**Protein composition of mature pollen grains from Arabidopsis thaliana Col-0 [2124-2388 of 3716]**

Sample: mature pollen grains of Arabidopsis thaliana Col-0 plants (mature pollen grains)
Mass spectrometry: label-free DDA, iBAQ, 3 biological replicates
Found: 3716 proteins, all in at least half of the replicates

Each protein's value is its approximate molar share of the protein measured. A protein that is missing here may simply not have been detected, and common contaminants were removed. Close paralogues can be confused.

gene,protein,abundance (ppm),found in
MSBP1,Membrane steroid-binding protein 1,30,3/3
MAJ23.90,AT5g10730/MAJ23_90,30,3/3
At2g24440,Expressed protein,30,3/3
MSP2,Microspore-specific promoter 2,30,3/3
IMPA8,Importin subunit alpha-8,30,3/3
At3g10430,Putative F-box protein At3g10430,29,3/3
RPL35C,Large ribosomal subunit protein uL29x,29,3/3
At5g15910,NAD(P)-binding Rossmann-fold superfamily protein,29,3/3
TPLATE,Protein TPLATE,29,3/3
PEX19-2,Peroxisome biogenesis protein 19-2,29,3/3
PUX13,Plant UBX domain-containing protein 13,29,3/3
YBEY,"Endoribonuclease YBEY, chloroplastic",29,3/3
CPSF73-I,Cleavage and polyadenylation specificity factor subunit 3-I,29,3/3
At3g06530,Uncharacterized protein At3g06530,29,3/3
ACA11,"Putative calcium-transporting ATPase 11, plasma membrane-type",29,3/3
At2g35090,"Transmembrane protein, putative (DUF1640)",29,3/3
LARP1C,La-related protein 1C,29,3/3
TMN8,Transmembrane 9 superfamily member 8,29,3/3
S-ACP-DES5,"Stearoyl-[acyl-carrier-protein] 9-desaturase 5, chloroplastic",29,3/3
DRB1,Double-stranded RNA-binding protein 1,29,3/3
F9E10.28,At1g74870,29,3/3
At1g79990,Coatomer subunit beta'-1,29,3/3
At1g30820,CTP synthase,29,3/3
TMN3,Transmembrane 9 superfamily member 3,29,3/3
TRN1,Transportin-1,29,3/3
At1g53240,"Malate dehydrogenase 1, mitochondrial",29,3/3
At1g43190,Polypyrimidine tract-binding protein homolog 3,29,3/3
MRF2,MA3 DOMAIN-CONTAINING TRANSLATION REGULATORY FACTOR 2,29,3/3
PLP3B,Thioredoxin domain-containing protein PLP3B,29,3/3
CDKB1-1/CDKB1-2,Cyclin-dependent kinase B1-1,29,3/3
ASE2,"Amidophosphoribosyltransferase 2, chloroplastic",29,3/3
MDAR4,"Monodehydroascorbate reductase 4, peroxisomal",29,3/3
QCR7-1,"Cytochrome b-c1 complex subunit 7-1, mitochondrial",29,3/3
EMB2360,"Glutathione reductase, chloroplastic",29,3/3
AEL2,Protein AE7-like 2,29,3/3
At1g56190,"Phosphoglycerate kinase 2, chloroplastic",29,3/3
IDH2,"Isocitrate dehydrogenase [NAD] regulatory subunit 2, mitochondrial",29,3/3
NDB4,"External alternative NAD(P)H-ubiquinone oxidoreductase B4, mitochondrial",29,3/3
At2g01410,NHL domain-containing protein,28,3/3
At4g33400,Dem-like protein,28,3/3
At4g35850,"Pentatricopeptide repeat-containing protein At4g35850, mitochondrial",28,3/3
PP2AA3,Serine/threonine-protein phosphatase 2A 65 kDa regulatory subunit A gamma isoform,28,3/3
DL4130C,Transmembrane protein,28,3/3
ABCI6,"ABC transporter I family member 6, chloroplastic",28,3/3
BLP3,AT3g56130/F18O21_90,28,3/3
At1g10580,Pre-mRNA-processing factor 17,28,3/3
NUP133,Nuclear pore complex protein NUP133,28,3/3
NAD-ME2,"NAD-dependent malic enzyme 2, mitochondrial",28,3/3
TOL9,TOM1-like protein 9,28,3/3
RPS10,Small ribosomal subunit protein uS10m,28,3/3
7SL2/7SL1,Ubiquitin domain-containing protein 7SL RNA2,28,3/3
A0A1P8B1F7,,28,3/3
RAD23C,Ubiquitin receptor RAD23c,28,3/3
MJJ3.7,Signal recognition particle receptor subunit beta,28,3/3
LUC7RL,Arginine-aspartate-rich RNA binding protein-like,28,3/3
At5g19580,Glyoxal oxidase-related protein,28,3/3
PCN,WD repeat-containing protein PCN,28,3/3
At5g22100,Probable RNA 3'-terminal phosphate cyclase-like protein,28,3/3
DDB1A,DNA damage-binding protein 1a,28,3/3
TOUSLED,Serine/threonine-protein kinase TOUSLED,28,3/3
At1g53460,At1g53460/T3F20_21,28,3/3
LBD27,LOB domain-containing protein 27,27,3/3
At1g22010,F2E2.5,27,3/3
SKD1,Protein SUPPRESSOR OF K(+) TRANSPORT GROWTH DEFECT 1,27,3/3
At1g07020,Uncharacterized protein At1g07020,27,3/3
ARF3,ADP-ribosylation factor 3,27,3/3
PSRP2,Small ribosomal subunit protein cS22,27,3/3
TUBG2/TUBG1,Tubulin gamma-2 chain,27,3/3
ARP7,Actin-related protein 7,27,3/3
BGLU42,Beta-glucosidase 42,27,3/3
At1g73200,Testis-expressed sequence 2-like protein (DUF2404),27,3/3
TUBA1,Tubulin alpha-1 chain,27,3/3
PUB1,Probable ubiquitin conjugation factor E4,27,3/3
RANBPM,Ran-binding protein M homolog,27,3/3
At1g54220,"Dihydrolipoyllysine-residue acetyltransferase component 3 of pyruvate dehydrogenase complex, mitochondrial",27,3/3
ALPHAC-AD/ALPHA-ADR,AP-2 complex subunit alpha-2,27,3/3
COG7,Conserved oligomeric Golgi complex subunit 7,27,3/3
MIO24.2,At5g51840,27,3/3
PUR7,"Phosphoribosylaminoimidazole-succinocarboxamide synthase, chloroplastic",27,3/3
At4g25730,Putative rRNA methyltransferase,27,3/3
At3g51070,Probable methyltransferase PMT27,27,3/3
CPN60B1,"Chaperonin 60 subunit beta 1, chloroplastic",27,3/3
At2g20330,At2g20330/F11A3.12,27,3/3
GID8,Protein GID8 homolog,27,3/3
NUP1,Nuclear pore complex protein NUP1,27,3/3
At2g21510,DNAJ heat shock N-terminal domain-containing protein,27,3/3
MNU2,Emb|CAB71880.1,27,3/3
UCH2,Ubiquitin carboxyl-terminal hydrolase 2,27,3/3
CHLI2,"Magnesium-chelatase subunit ChlI-2, chloroplastic",27,3/3
At1g26690,Transmembrane emp24 domain-containing protein p24delta9,27,3/3
DEK2,DEK domain-containing chromatin-associated protein 2,26,3/3
At3g56870,Uncharacterized protein,26,3/3
NRPB1,DNA-directed RNA polymerase II subunit RPB1,26,3/3
GLCAK1,Glucuronokinase 1,26,3/3
IDH6,"Isocitrate dehydrogenase [NAD] catalytic subunit 6, mitochondrial",26,3/3
SOV,Inactive exonuclease DIS3L2,26,3/3
At3g13940,DNA binding / DNA-directed RNA polymerase,26,3/3
ELF5A-1,Eukaryotic translation initiation factor 5A-1,26,3/3
GDPD5,Glycerophosphodiester phosphodiesterase GDPD5,26,3/3
PGM,Phosphoglycerate mutase-like protein,26,3/3
ALDH7B4,Aldehyde dehydrogenase family 7 member B4,26,3/3
AAAS,Aladin,26,3/3
EMB140,EMBRYO DEFECTIVE 140,26,3/3
OVA1,"Methionine--tRNA ligase, chloroplastic/mitochondrial",26,3/3
SEC5B,Exocyst complex component SEC5B,26,3/3
RPL8B,Large ribosomal subunit protein uL2y,26,3/3
IMB4,ARM repeat superfamily protein,26,3/3
VHA-B2,V-type proton ATPase subunit B2,26,3/3
FAB2,"Stearoyl-[acyl-carrier-protein] 9-desaturase 7, chloroplastic",26,3/3
TWD40-2,Transducin/WD40 repeat-like superfamily protein,26,3/3
OS9,Protein OS-9 homolog,26,3/3
At3g47520,"Malate dehydrogenase, chloroplastic",26,3/3
At5g39570,Uncharacterized protein At5g39570,26,3/3
TOM9-2,Mitochondrial import receptor subunit TOM9-2,26,3/3
PDIL5-3,Protein disulfide-isomerase 5-3,26,3/3
IDH3,"Isocitrate dehydrogenase [NAD] regulatory subunit 3, mitochondrial",26,3/3
GNL1,ARF guanine-nucleotide exchange factor GNL1,26,3/3
SFR2,"Galactolipid galactosyltransferase SFR2, chloroplastic",26,3/3
RPN9A,26S proteasome non-ATPase regulatory subunit 13 homolog A,26,3/3
SYP122,Syntaxin-122,26,3/3
IPMS1,"2-isopropylmalate synthase 1, chloroplastic",26,3/3
CYP20-3,"Peptidyl-prolyl cis-trans isomerase CYP20-3, chloroplastic",26,3/3
MCM3,DNA replication licensing factor MCM3,26,3/3
RABC1,Ras-related protein RABC1,26,3/3
TRM112A,Multifunctional methyltransferase subunit TRM112 homolog A,26,3/3
At3g20200,RING-type E3 ubiquitin transferase,25,3/3
ACBP1,Acyl-CoA-binding domain-containing protein 1,25,3/3
AAE17,"Probable acyl-activating enzyme 17, peroxisomal",25,3/3
MKP11.12,Protein prenylyltransferase superfamily protein,25,3/3
ARA2,Mevalonate/galactokinase family protein,25,3/3
RD21A,Cysteine proteinase RD21A,25,3/3
AGT2,"Alanine--glyoxylate aminotransferase 2 homolog 1, mitochondrial",25,3/3
At5g27330,Prefoldin chaperone subunit family protein,25,3/3
PVA13,Vesicle-associated protein 1-3,25,3/3
BAG7,BAG family molecular chaperone regulator 7,25,3/3
PDIL5-1,Protein disulfide-isomerase 5-1,25,3/3
MHK10.3,ESSS subunit of NADH:ubiquinone oxidoreductase (Complex I) protein,25,3/3
At5g66420,AT5G66420 protein,25,3/3
NOT9B,"Cell differentiation, Rcd1-like protein",25,3/3
PAE2,Proteasome subunit alpha type-5-B,25,3/3
At1g29370,RNA polymerase II degradation factor-like protein (DUF1296),25,3/3
At2g46900,Expressed protein,25,3/3
At2g04115,S-protein homolog,25,3/3
At5g60250,RBR-type E3 ubiquitin transferase,25,3/3
At1g27900,Probable pre-mRNA-splicing factor ATP-dependent RNA helicase DEAH4,25,3/3
RPS3B,Small ribosomal subunit protein uS3y,25,3/3
LCR11,Putative defensin-like protein 152,25,3/3
RABG3F/RABG3E,Ras-related protein RABG3f,25,3/3
At5g09390,AT5g09390/T5E8_190,25,3/3
RGGA,RGG repeats nuclear RNA binding protein A,25,3/3
STA1,Protein STABILIZED1,24,3/3
AKHSDH2,"Bifunctional aspartokinase/homoserine dehydrogenase 2, chloroplastic",24,3/3
EDA7,AT3g56990/F24I3_70,24,3/3
At1g74320,Probable choline kinase 2,24,3/3
TWD40-1,Transducin/WD40 repeat-like superfamily protein,24,3/3
FCLY,Farnesylcysteine lyase,24,3/3
MTG13.11,Low-density receptor-like protein,24,3/3
PVA12,Vesicle-associated protein 1-2,24,3/3
MOS2,Protein MOS2,24,3/3
AGL18,Agamous-like MADS-box protein AGL18,24,3/3
RH29,Putative DEAD-box ATP-dependent RNA helicase 29,24,3/3
NERD1,FG-GAP repeat-containing protein,24,3/3
COG4,Conserved oligomeric Golgi complex subunit 4,24,3/3
EHD1,EH domain-containing protein 1,24,3/3
At2g25950,At2g25950,24,3/3
At1g65220,ARM repeat superfamily protein,24,3/3
At1g43690,At1g43690/F2J6_4,24,3/3
GLPK,Glycerol kinase,24,3/3
At5g07490,Transmembrane protein,24,2/3
KAS2,"3-oxoacyl-[acyl-carrier-protein] synthase II, chloroplastic",24,3/3
At5g02240,Uncharacterized protein At5g02240,24,3/3
CAS,Exportin-2,24,3/3
TON1A,Protein TONNEAU 1a,23,3/3
CLPB4,"Chaperone protein ClpB4, mitochondrial",23,3/3
LYSA2,"Diaminopimelate decarboxylase 2, chloroplastic",23,3/3
HMT-2,Homocysteine S-methyltransferase 2,23,3/3
UBP26,Ubiquitin carboxyl-terminal hydrolase 26,23,3/3
MOP10.2,AT5g05480/MOP10_2,23,3/3
PHB2,"Prohibitin-2, mitochondrial",23,3/3
ATOZI1,AT0ZI1 protein,23,2/3
LCR34,Putative defensin-like protein 142,23,2/3
LUC7B,AT5g17440/K3M16_10,23,3/3
DWF5,7-dehydrocholesterol reductase,23,3/3
SDHAF2,"Succinate dehydrogenase assembly factor 2, mitochondrial",23,3/3
ACX2,"Acyl-coenzyme A oxidase 2, peroxisomal",23,3/3
At5g48680,At5g48680,23,3/3
MDF20.11,RNA-binding (RRM/RBD/RNP motifs) family protein,23,3/3
At4g25610,C2H2-like zinc finger protein,23,3/3
RZ1C,Glycine-rich RNA-binding protein RZ1C,23,3/3
MPK6,Mitogen-activated protein kinase 6,23,3/3
At1g23890,NHL domain-containing protein,23,3/3
VPS29,Vacuolar protein sorting-associated protein 29,23,3/3
B''DELTA,Probable serine/threonine protein phosphatase 2A regulatory subunit B''delta,23,3/3
HACL,2-hydroxyacyl-CoA lyase,23,3/3
MHF15.12,Ribosome biogenesis protein NSA2 homolog,23,3/3
At5g35180,ENHANCED DISEASE RESISTANCE protein (DUF1336),23,3/3
NUDT3,Nudix hydrolase 3,23,3/3
At5g23535,50S ribosomal protein L24,23,3/3
PBD1,Proteasome subunit beta type-2-A,23,3/3
JMJ22,Arginine-specific demethylase JMJ22,23,3/3
At1g60070,AP-1 complex subunit gamma-2,23,3/3
TOZ,Protein TORMOZ EMBRYO DEFECTIVE,22,3/3
ABCB9,ABC transporter B family member 9,22,3/3
CYP73A5,Trans-cinnamate 4-monooxygenase,22,3/3
IF3-2/IF3-4,"Translation initiation factor IF3-2, chloroplastic",22,3/3
At2g22230,3-hydroxyacyl-[acyl-carrier-protein] dehydratase,22,2/3
AERO2,Endoplasmic reticulum oxidoreductin-2,22,3/3
RPP0C,Large ribosomal subunit protein uL10x,22,3/3
RPL10B,Large ribosomal subunit protein uL16y,22,3/3
CYP71,Peptidyl-prolyl cis-trans isomerase CYP71,22,3/3
NUP93A,Nuclear pore complex protein NUP93A,22,3/3
At3g18940,Proteasome assembly chaperone 2,22,2/3
QUA3,Probable pectin methyltransferase QUA3,22,3/3
CCR4-1,Carbon catabolite repressor protein 4 homolog 1,22,3/3
MXK3.1,"glucan endo-1,3-beta-D-glucosidase",22,3/3
OASA1,Cysteine synthase 1,22,3/3
At3g20820,Leucine-rich repeat (LRR) family protein,22,3/3
At3g15290,3-hydroxyacyl-CoA dehydrogenase family protein,22,3/3
At2g45070,Protein transport protein Sec61 subunit beta,22,2/3
PI4KA1,Phosphatidylinositol 4-kinase alpha 1,22,3/3
At3g08960,ARM repeat superfamily protein,22,3/3
NUP50B,Nuclear pore complex protein NUP50B,22,3/3
PVA21,Vesicle-associated protein 2-1,22,3/3
ILL4,IAA-amino acid hydrolase ILR1-like 4,22,3/3
HMG1,3-hydroxy-3-methylglutaryl-coenzyme A reductase 1,22,3/3
STKL1,Transcription factor STKL1,22,3/3
FACE1,CAAX prenyl protease 1 homolog,22,3/3
GET3A,ATPase GET3A,22,3/3
At3g18230,At3g18230,22,3/3
HOS1,E3 ubiquitin-protein ligase HOS1,21,3/3
MSL1,"Mechanosensitive ion channel protein 1, mitochondrial",21,3/3
At4g31480,Coatomer subunit beta-1,21,3/3
ACA9,"Calcium-transporting ATPase 9, plasma membrane-type",21,3/3
At4g20460,Probable UDP-arabinose 4-epimerase 3,21,3/3
At3g05280,Protein YIPF,21,3/3
CSY5,"Citrate synthase 5, mitochondrial",21,3/3
At5g64680,Mediator-associated protein 2,21,3/3
At4g10603,Putative defensin-like protein 169,21,3/3
At5g36290,GDT1-like protein 3,21,3/3
VPS26B,Vacuolar protein sorting-associated protein 26B,21,3/3
SMU1,Suppressor of mec-8 and unc-52 protein homolog 1,21,3/3
SRK2G/SRK2H,Serine/threonine-protein kinase SRK2G,21,3/3
At2g35900,Mal d 1-associated protein,21,3/3
At1g72090,Threonylcarbamoyladenosine tRNA methylthiotransferase,21,3/3
BRO1,Vacuolar-sorting protein BRO1,21,3/3
B''GAMMA/B''BETA,Probable serine/threonine protein phosphatase 2A regulatory subunit B''gamma,21,3/3
CID12,Polyadenylate-binding protein-interacting protein 12,21,3/3
GSH2,"Glutathione synthetase, chloroplastic",21,3/3
rps2,Small ribosomal subunit protein uS2c,21,3/3
UXS6,UDP-glucuronic acid decarboxylase 6,21,3/3
At2g16760,Calcium-dependent phosphotriesterase superfamily protein,21,3/3
DL4535W,AT4g17010/dl4535w,21,3/3
At2g20970,Lipid-binding protein,21,3/3
MSL3,"Mechanosensitive ion channel protein 3, chloroplastic",21,3/3
PUX8,Plant UBX domain-containing protein 8,21,3/3
COG5,Conserved oligomeric Golgi complex subunit 5,21,3/3
VIK,Serine/threonine-protein kinase VIK,21,3/3
KDSB,"3-deoxy-manno-octulosonate cytidylyltransferase, mitochondrial",21,3/3
SWA2,Protein SLOW WALKER 2,21,3/3
BGLC3,Glycosyl hydrolase family protein,21,3/3
EMB1129,Small ribosomal subunit protein uS17c,21,3/3
OEP21B,"Outer envelope pore protein 21B, chloroplastic",21,3/3
VHA-C,V-type proton ATPase subunit C,21,3/3
IQD29,IQ-domain 29,21,3/3
At1g26300,At1g26300/F28B23_4,21,3/3